# NCU00095 – Tetratricopeptide repeat protein 1, Neurospora crassa

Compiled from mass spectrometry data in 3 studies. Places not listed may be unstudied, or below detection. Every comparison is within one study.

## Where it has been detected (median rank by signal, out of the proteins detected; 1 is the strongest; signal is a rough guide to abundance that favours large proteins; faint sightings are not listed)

• conidia | no. 540 of 3600 (1 study)
• mycelium | no. 560 of 3600 (1 study)
• cultured cells | no. 1200 of 3200 (2 studies, 1000 to 1500)